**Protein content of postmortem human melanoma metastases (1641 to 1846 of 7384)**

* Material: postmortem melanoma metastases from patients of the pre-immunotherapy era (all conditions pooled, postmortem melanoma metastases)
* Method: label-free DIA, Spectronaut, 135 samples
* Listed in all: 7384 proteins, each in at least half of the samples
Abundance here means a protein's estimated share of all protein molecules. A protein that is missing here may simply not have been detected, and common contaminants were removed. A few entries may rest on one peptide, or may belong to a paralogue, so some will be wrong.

| rank | symbol | accession | protein name | share (ppm) | detected in |
| --- | --- | --- | --- | --- | --- |
| 1641 | CPT2 | P23786 | Carnitine O-palmitoyltransferase 2, mitochondrial | 92 | 135/135 |
| 1642 | PDCD5 | O14737 | Programmed cell death protein 5 | 91 | 135/135 |
| 1643 | MYO1C | O00159 | Unconventional myosin-Ic | 91 | 135/135 |
| 1644 | UBE2K | P61086 | Ubiquitin-conjugating enzyme E2 K | 91 | 135/135 |
| 1645 | EML2 | O95834 | Echinoderm microtubule-associated protein-like 2 | 91 | 135/135 |
| 1646 | CYB5A | P00167 | Cytochrome b5 | 91 | 135/135 |
| 1647 | SGTA | O43765 | Small glutamine-rich tetratricopeptide repeat-containing protein alpha | 91 | 135/135 |
| 1648 | BZW2 | Q9Y6E2 | eIF5-mimic protein 1 | 91 | 135/135 |
| 1649 | MYL9 | P24844 | Myosin regulatory light polypeptide 9 | 91 | 132/135 |
| 1650 | GSTA1 | P08263 | Glutathione S-transferase A1 | 91 | 107/135 |
| 1651 | MYH14 | Q7Z406 | Myosin-14 | 91 | 135/135 |
| 1652 | IGLV1-47 | P01700 | Immunoglobulin lambda variable 1-47 | 91 | 135/135 |
| 1653 | SCO1 | O75880 | Protein SCO1 homolog, mitochondrial | 91 | 135/135 |
| 1654 | NIPSNAP1 | Q9BPW8 | Protein NipSnap homolog 1 | 91 | 135/135 |
| 1655 | APOL1 | O14791 | Apolipoprotein L1 | 90 | 116/135 |
| 1656 | FAM3C | Q92520 | Protein FAM3C | 90 | 135/135 |
| 1657 | COX7A2L | O14548 | Cytochrome c oxidase subunit 7A2-like, mitochondrial | 90 | 130/135 |
| 1658 | MT2A | P02795 | Metallothionein-2 | 90 | 135/135 |
| 1659 | IST1 | P53990 | IST1 homolog | 90 | 135/135 |
| 1660 | NDUFA10 | O95299 | NADH dehydrogenase [ubiquinone] 1 alpha subcomplex subunit 10, mitochondrial | 90 | 135/135 |
| 1661 | CCDC124 | Q96CT7 | Coiled-coil domain-containing protein 124 | 90 | 133/135 |
| 1662 | DDX6 | P26196 | Probable ATP-dependent RNA helicase DDX6 | 90 | 135/135 |
| 1663 | SWAP70 | Q9UH65 | Switch-associated protein 70 | 90 | 135/135 |
| 1664 | S100P | P25815 | Protein S100-P | 90 | 135/135 |
| 1665 | HLA-DRA | P01903 | HLA class II histocompatibility antigen, DR alpha chain | 90 | 134/135 |
| 1666 | MGST1 | P10620 | Microsomal glutathione S-transferase 1 | 90 | 128/135 |
| 1667 | ANXA3 | P12429 | Annexin A3 | 90 | 135/135 |
| 1668 | PFDN5 | Q99471 | Prefoldin subunit 5 | 90 | 135/135 |
| 1669 | RAB5C | P51148 | Ras-related protein Rab-5C | 89 | 135/135 |
| 1670 | AP3B1 | O00203 | AP-3 complex subunit beta-1 | 89 | 135/135 |
| 1671 | LZIC | Q8WZA0 | Protein LZIC | 89 | 135/135 |
| 1672 | LRRFIP1 | Q32MZ4 | Leucine-rich repeat flightless-interacting protein 1 | 89 | 135/135 |
| 1673 | TSNAX | Q99598 | Translin-associated protein X | 89 | 135/135 |
| 1674 | ESYT2 | A0FGR8 | Extended synaptotagmin-2 | 89 | 135/135 |
| 1675 | TCOF1 | Q13428 | Treacle protein | 89 | 135/135 |
| 1676 | DDX3X | O00571 | ATP-dependent RNA helicase DDX3X | 89 | 135/135 |
| 1677 | APOL2 | Q9BQE5 | Apolipoprotein L2 | 89 | 135/135 |
| 1678 | FAM162A | Q96A26 | Protein FAM162A | 89 | 135/135 |
| 1679 | SYNJ2BP | P57105 | Synaptojanin-2-binding protein | 89 | 135/135 |
| 1680 | SF3B3 | Q15393 | Splicing factor 3B subunit 3 | 89 | 135/135 |
| 1681 | ANKEF1 | Q9NU02 | Ankyrin repeat and EF-hand domain-containing protein 1 | 89 | 134/135 |
| 1682 | NUP35 | Q8NFH5 | Nucleoporin NUP35 | 89 | 131/135 |
| 1683 | ARHGEF2 | Q92974 | Rho guanine nucleotide exchange factor 2 | 89 | 135/135 |
| 1684 | SMS | P52788 | Spermine synthase | 89 | 135/135 |
| 1685 | ARF6 | P62330 | ADP-ribosylation factor 6 | 89 | 135/135 |
| 1686 | PEF1 | Q9UBV8 | Peflin | 89 | 135/135 |
| 1687 | PRMT5 | O14744 | Protein arginine N-methyltransferase 5 | 89 | 135/135 |
| 1688 | PDCD4 | Q53EL6 | Programmed cell death protein 4 | 89 | 135/135 |
| 1689 | TMA7 | Q9Y2S6 | Translation machinery-associated protein 7 | 89 | 130/135 |
| 1690 | HRAS | P01112 | GTPase HRas | 88 | 135/135 |
| 1691 | SQOR | Q9Y6N5 | Sulfide:quinone oxidoreductase, mitochondrial | 88 | 135/135 |
| 1692 | SUMF2 | Q8NBJ7 | Inactive C-alpha-formylglycine-generating enzyme 2 | 88 | 135/135 |
| 1693 | BRK1 | Q8WUW1 | Protein BRICK1 | 88 | 135/135 |
| 1694 | PDGFRB | P09619 | Platelet-derived growth factor receptor beta | 88 | 135/135 |
| 1695 | SF3B5 | Q9BWJ5 | Splicing factor 3B subunit 5 | 88 | 135/135 |
| 1696 | LBP | P18428 | Lipopolysaccharide-binding protein | 88 | 135/135 |
| 1697 | MT-CO1 | P00395 | Cytochrome c oxidase subunit 1 | 88 | 133/135 |
| 1698 | TOMM20 | Q15388 | Mitochondrial import receptor subunit TOM20 homolog | 88 | 131/135 |
| 1699 | API5 | Q9BZZ5 | Apoptosis inhibitor 5 | 88 | 135/135 |
| 1700 | CNBP | P62633 | CCHC-type zinc finger nucleic acid binding protein | 88 | 135/135 |
| 1701 | ACY1 | Q03154 | Aminoacylase-1 | 88 | 135/135 |
| 1702 | FERMT2 | Q96AC1 | Fermitin family homolog 2 | 88 | 135/135 |
| 1703 | PPP1CB | P62140 | Serine/threonine-protein phosphatase PP1-beta catalytic subunit | 88 | 135/135 |
| 1704 | IGKV4-1 | P06312 | Immunoglobulin kappa variable 4-1 | 88 | 134/135 |
| 1705 | STAT3 | P40763 | Signal transducer and activator of transcription 3 | 88 | 135/135 |
| 1706 | YES1 | P07947 | Tyrosine-protein kinase Yes | 88 | 135/135 |
| 1707 | ALAD | P13716 | Delta-aminolevulinic acid dehydratase | 87 | 135/135 |
| 1708 | PARP10 | Q53GL7 | Protein mono-ADP-ribosyltransferase PARP10 | 87 | 126/135 |
| 1709 | WDR18 | Q9BV38 | WD repeat-containing protein 18 | 87 | 135/135 |
| 1710 | MCM5 | P33992 | DNA replication licensing factor MCM5 | 87 | 130/135 |
| 1711 | C4A | P0C0L4 | Complement C4-A | 87 | 135/135 |
| 1712 | ASB6 | Q9NWX5 | Ankyrin repeat and SOCS box protein 6 | 87 | 120/135 |
| 1713 | AIMP2 | Q13155 | Aminoacyl tRNA synthase complex-interacting multifunctional protein 2 | 87 | 135/135 |
| 1714 | NUP160 | Q12769 | Nuclear pore complex protein Nup160 | 87 | 135/135 |
| 1715 | HIBCH | Q6NVY1 | 3-hydroxyisobutyryl-CoA hydrolase, mitochondrial | 87 | 135/135 |
| 1716 | OPA1 | O60313 | Dynamin-like GTPase OPA1, mitochondrial | 87 | 135/135 |
| 1717 | DUSP23 | Q9BVJ7 | Dual specificity protein phosphatase 23 | 87 | 134/135 |
| 1718 | GLUL | P15104 | Glutamine synthetase | 87 | 135/135 |
| 1719 | UPF1 | Q92900 | Regulator of nonsense transcripts 1 | 87 | 135/135 |
| 1720 | IGLV3-21 | P80748 | Immunoglobulin lambda variable 3-21 | 87 | 134/135 |
| 1721 | IDH3G | P51553 | Isocitrate dehydrogenase [NAD] subunit gamma, mitochondrial | 87 | 135/135 |
| 1722 | GMPPB | Q9Y5P6 | Mannose-1-phosphate guanylyltransferase catalytic subunit beta | 87 | 135/135 |
| 1723 | CTPS1 | P17812 | CTP synthase 1 | 86 | 135/135 |
| 1724 | LCLAT1 | Q6UWP7 | Lysocardiolipin acyltransferase 1 | 86 | 131/135 |
| 1725 | DAZAP1 | Q96EP5 | DAZ-associated protein 1 | 86 | 135/135 |
| 1726 | HM13 | Q8TCT9 | Signal peptide peptidase | 86 | 135/135 |
| 1727 | NMT1 | P30419 | Glycylpeptide N-tetradecanoyltransferase 1 | 86 | 135/135 |
| 1728 | GLRX3 | O76003 | Glutaredoxin-3 | 86 | 135/135 |
| 1729 | ATP6V1G1 | O75348 | V-type proton ATPase subunit G 1 | 86 | 135/135 |
| 1730 | IFITM3 | Q01628 | Interferon-induced transmembrane protein 3 | 86 | 135/135 |
| 1731 | BAX | Q07812 | Apoptosis regulator BAX | 86 | 135/135 |
| 1732 | STT3B | Q8TCJ2 | Dolichyl-diphosphooligosaccharide--protein glycosyltransferase subunit STT3B | 86 | 135/135 |
| 1733 | MAPRE2 | Q15555 | Microtubule-associated protein RP/EB family member 2 | 86 | 135/135 |
| 1734 | DDX19A | Q9NUU7 | ATP-dependent RNA helicase DDX19A | 86 | 135/135 |
| 1735 | HNMT | P50135 | Histamine N-methyltransferase | 86 | 135/135 |
| 1736 | DNM3 | Q9UQ16 | Dynamin-3 | 86 | 135/135 |
| 1737 | PLD3 | Q8IV08 | 5'-3' exonuclease PLD3 | 86 | 135/135 |
| 1738 | G3BP1 | Q13283 | Ras GTPase-activating protein-binding protein 1 | 86 | 134/135 |
| 1739 | PPID | Q08752 | Peptidyl-prolyl cis-trans isomerase D | 86 | 135/135 |
| 1740 | CAMK2D | Q13557 | Calcium/calmodulin-dependent protein kinase type II subunit delta | 86 | 135/135 |
| 1741 | GOSR2 | O14653 | Golgi SNAP receptor complex member 2 | 85 | 134/135 |
| 1742 | KLHL10 | Q6JEL2 | Kelch-like protein 10 | 85 | 127/135 |
| 1743 | YTHDF1 | Q9BYJ9 | YTH domain-containing family protein 1 | 85 | 135/135 |
| 1744 | SCPEP1 | Q9HB40 | Retinoid-inducible serine carboxypeptidase | 85 | 135/135 |
| 1745 | TIGAR | Q9NQ88 | Fructose-2,6-bisphosphatase TIGAR | 85 | 135/135 |
| 1746 | TIPRL | O75663 | TIP41-like protein | 85 | 135/135 |
| 1747 | PMVK | Q15126 | Phosphomevalonate kinase | 85 | 135/135 |
| 1748 | WDR17 | Q8IZU2 | WD repeat-containing protein 17 | 85 | 130/135 |
| 1749 | OCIAD1 | Q9NX40 | OCIA domain-containing protein 1 | 85 | 135/135 |
| 1750 | CORO7 | P57737 | Coronin-7 | 85 | 135/135 |
| 1751 | SSR3 | Q9UNL2 | Translocon-associated protein subunit gamma | 85 | 135/135 |
| 1752 | GALM | Q96C23 | Galactose mutarotase | 85 | 134/135 |
| 1753 | SFXN3 | Q9BWM7 | Sideroflexin-3 | 85 | 135/135 |
| 1754 | HINT2 | Q9BX68 | Adenosine 5'-monophosphoramidase HINT2 | 85 | 134/135 |
| 1755 | CDIPT | O14735 | CDP-diacylglycerol--inositol 3-phosphatidyltransferase | 85 | 135/135 |
| 1756 | DCTN2 | Q13561 | Dynactin subunit 2 | 85 | 135/135 |
| 1757 | UBAP2L | Q14157 | Ubiquitin-associated protein 2-like | 84 | 135/135 |
| 1758 | RRP12 | Q5JTH9 | RRP12-like protein | 84 | 135/135 |
| 1759 | PLPBP | O94903 | Pyridoxal phosphate homeostasis protein | 84 | 135/135 |
| 1760 | EIF3M | Q7L2H7 | Eukaryotic translation initiation factor 3 subunit M | 84 | 135/135 |
| 1761 | CTBP1 | Q13363 | C-terminal-binding protein 1 | 84 | 135/135 |
| 1762 | NIT2 | Q9NQR4 | Omega-amidase NIT2 | 84 | 135/135 |
| 1763 | RHOB | P62745 | Rho-related GTP-binding protein RhoB | 84 | 133/135 |
| 1764 | SNRPB2 | P08579 | U2 small nuclear ribonucleoprotein B'' | 84 | 134/135 |
| 1765 | ACAP2 | Q15057 | Arf-GAP with coiled-coil, ANK repeat and PH domain-containing protein 2 | 84 | 135/135 |
| 1766 | IDH3B | O43837 | Isocitrate dehydrogenase [NAD] subunit beta, mitochondrial | 84 | 135/135 |
| 1767 | AIF1L | Q9BQI0 | Allograft inflammatory factor 1-like | 84 | 115/135 |
| 1768 | LXN | Q9BS40 | Latexin | 84 | 135/135 |
| 1769 | PHF6 | Q8IWS0 | PHD finger protein 6 | 84 | 134/135 |
| 1770 | SELENOH | Q8IZQ5 | Selenoprotein H | 84 | 133/135 |
| 1771 | SPAG17 | Q6Q759 | Sperm-associated antigen 17 | 84 | 134/135 |
| 1772 | NAPB | Q9H115 | Beta-soluble NSF attachment protein | 84 | 135/135 |
| 1773 | ATP6V1H | Q9UI12 | V-type proton ATPase subunit H | 84 | 135/135 |
| 1774 | NUP62 | P37198 | Nuclear pore glycoprotein p62 | 84 | 135/135 |
| 1775 | NAPRT | Q6XQN6 | Nicotinate phosphoribosyltransferase | 84 | 135/135 |
| 1776 | GMPR2 | Q9P2T1 | GMP reductase 2 | 84 | 135/135 |
| 1777 | ACOT1 | Q86TX2 | Acyl-coenzyme A thioesterase 1 | 84 | 135/135 |
| 1778 | NDUFS4 | O43181 | NADH dehydrogenase [ubiquinone] iron-sulfur protein 4, mitochondrial | 84 | 134/135 |
| 1779 | PRPF40A | O75400 | Pre-mRNA-processing factor 40 homolog A | 84 | 135/135 |
| 1780 | EPB41L2 | O43491 | Band 4.1-like protein 2 | 84 | 135/135 |
| 1781 | NDUFS7 | O75251 | NADH dehydrogenase [ubiquinone] iron-sulfur protein 7, mitochondrial | 84 | 135/135 |
| 1782 | SNX2 | O60749 | Sorting nexin-2 | 83 | 135/135 |
| 1783 | UBE2D1 | P51668 | Ubiquitin-conjugating enzyme E2 D1 | 83 | 133/135 |
| 1784 | CDC5L | Q99459 | Cell division cycle 5-like protein | 83 | 135/135 |
| 1785 | DMD | P11532 | Dystrophin | 83 | 134/135 |
| 1786 | NDUFS6 | O75380 | NADH dehydrogenase [ubiquinone] iron-sulfur protein 6, mitochondrial | 83 | 134/135 |
| 1787 | MYO5A | Q9Y4I1 | Unconventional myosin-Va | 83 | 135/135 |
| 1788 | TSC22D4 | Q9Y3Q8 | TSC22 domain family protein 4 | 83 | 135/135 |
| 1789 | SRSF10 | O75494 | Serine/arginine-rich splicing factor 10 | 83 | 133/135 |
| 1790 | CSDE1 | O75534 | Cold shock domain-containing protein E1 | 83 | 135/135 |
| 1791 | DBN1 | Q16643 | Drebrin | 83 | 134/135 |
| 1792 | SNX9 | Q9Y5X1 | Sorting nexin-9 | 83 | 135/135 |
| 1793 | GPD2 | P43304 | Glycerol-3-phosphate dehydrogenase, mitochondrial | 83 | 135/135 |
| 1794 | SLIRP | Q9GZT3 | SRA stem-loop-interacting RNA-binding protein, mitochondrial | 83 | 135/135 |
| 1795 | PICALM | Q13492 | Phosphatidylinositol-binding clathrin assembly protein | 82 | 135/135 |
| 1796 | IGHV1-69 | P01742 | Immunoglobulin heavy variable 1-69 | 82 | 135/135 |
| 1797 | SHMT1 | P34896 | Serine hydroxymethyltransferase, cytosolic | 82 | 135/135 |
| 1798 | TFAM | Q00059 | Transcription factor A, mitochondrial | 82 | 135/135 |
| 1799 | NOA1 | Q8NC60 | Nitric oxide-associated protein 1 | 82 | 116/135 |
| 1800 | AHNAK2 | Q8IVF2 | Protein AHNAK2 | 82 | 133/135 |
| 1801 | TSC22D1 | Q15714 | TSC22 domain family protein 1 | 82 | 135/135 |
| 1802 | DPM1 | O60762 | Dolichol-phosphate mannosyltransferase subunit 1 | 82 | 135/135 |
| 1803 | NCAPH | Q15003 | Condensin complex subunit 2 | 82 | 135/135 |
| 1804 | VPS13D | Q5THJ4 | Intermembrane lipid transfer protein VPS13D | 82 | 115/135 |
| 1805 | PFN3 | P60673 | Profilin-3 | 82 | 134/135 |
| 1806 | TENT5C | Q5VWP2 | Terminal nucleotidyltransferase 5C | 82 | 115/135 |
| 1807 | DUSP3 | P51452 | Dual specificity protein phosphatase 3 | 82 | 135/135 |
| 1808 | MIX23 | Q4VC31 | Protein MIX23 | 82 | 134/135 |
| 1809 | DTYMK | P23919 | Thymidylate kinase | 82 | 135/135 |
| 1810 | RHEB | Q15382 | GTP-binding protein Rheb | 82 | 135/135 |
| 1811 | OBSCN | Q5VST9 | Obscurin | 82 | 128/135 |
| 1812 | ALDOB | P05062 | Fructose-bisphosphate aldolase B | 82 | 119/135 |
| 1813 | NAE1 | Q13564 | NEDD8-activating enzyme E1 regulatory subunit | 82 | 135/135 |
| 1814 | COX6A1 | P12074 | Cytochrome c oxidase subunit 6A1, mitochondrial | 82 | 119/135 |
| 1815 | SPR | P35270 | Sepiapterin reductase | 82 | 135/135 |
| 1816 | ABCF1 | Q8NE71 | ATP-binding cassette sub-family F member 1 | 82 | 135/135 |
| 1817 | SRP68 | Q9UHB9 | Signal recognition particle subunit SRP68 | 82 | 135/135 |
| 1818 | ADSL | P30566 | Adenylosuccinate lyase | 82 | 135/135 |
| 1819 | ZMPSTE24 | O75844 | CAAX prenyl protease 1 homolog | 82 | 135/135 |
| 1820 | NDUFB11 | Q9NX14 | NADH dehydrogenase [ubiquinone] 1 beta subcomplex subunit 11, mitochondrial | 81 | 135/135 |
| 1821 | EIF5 | P55010 | Eukaryotic translation initiation factor 5 | 81 | 135/135 |
| 1822 | RBMS1 | P29558 | RNA-binding motif, single-stranded-interacting protein 1 | 81 | 134/135 |
| 1823 | APOC1 | P02654 | Apolipoprotein C-I | 81 | 122/135 |
| 1824 | CYB5B | O43169 | Cytochrome b5 type B | 81 | 135/135 |
| 1825 | APOA4 | P06727 | Apolipoprotein A-IV | 81 | 134/135 |
| 1826 | MYO1B | O43795 | Unconventional myosin-Ib | 81 | 135/135 |
| 1827 | RAB27A | P51159 | Ras-related protein Rab-27A | 81 | 135/135 |
| 1828 | TTR | P02766 | Transthyretin | 81 | 132/135 |
| 1829 | NDRG2 | Q9UN36 | Protein NDRG2 | 81 | 135/135 |
| 1830 | FTH1 | P02794 | Ferritin heavy chain | 81 | 135/135 |
| 1831 | GNG2 | P59768 | Guanine nucleotide-binding protein G(I)/G(S)/G(O) subunit gamma-2 | 81 | 135/135 |
| 1832 | PPIL1 | Q9Y3C6 | Peptidyl-prolyl cis-trans isomerase-like 1 | 81 | 135/135 |
| 1833 | AZGP1 | P25311 | Zinc-alpha-2-glycoprotein | 81 | 135/135 |
| 1834 | COA3 | Q9Y2R0 | Cytochrome c oxidase assembly factor 3 homolog, mitochondrial | 81 | 131/135 |
| 1835 | RNASET2 | O00584 | Ribonuclease T2 | 80 | 135/135 |
| 1836 | PLEK | P08567 | Pleckstrin | 80 | 135/135 |
| 1837 | RNF2 | Q99496 | E3 ubiquitin-protein ligase RING2 | 80 | 127/135 |
| 1838 | ACSL1 | P33121 | Long-chain-fatty-acid--CoA ligase 1 | 80 | 135/135 |
| 1839 | BLMH | Q13867 | Bleomycin hydrolase | 80 | 135/135 |
| 1840 | CHID1 | Q9BWS9 | Chitinase domain-containing protein 1 | 80 | 135/135 |
| 1841 | VPS26A | O75436 | Vacuolar protein sorting-associated protein 26A | 80 | 135/135 |
| 1842 | MECR | Q9BV79 | Enoyl-[acyl-carrier-protein] reductase, mitochondrial | 80 | 134/135 |
| 1843 | AGTRAP | Q6RW13 | Type-1 angiotensin II receptor-associated protein | 80 | 135/135 |
| 1844 | ACOT9 | Q9Y305 | Acyl-coenzyme A thioesterase 9, mitochondrial | 80 | 135/135 |
| 1845 | RPA1 | P27694 | Replication protein A 70 kDa DNA-binding subunit | 80 | 135/135 |
| 1846 | SAFB | Q15424 | Scaffold attachment factor B1 | 80 | 135/135 |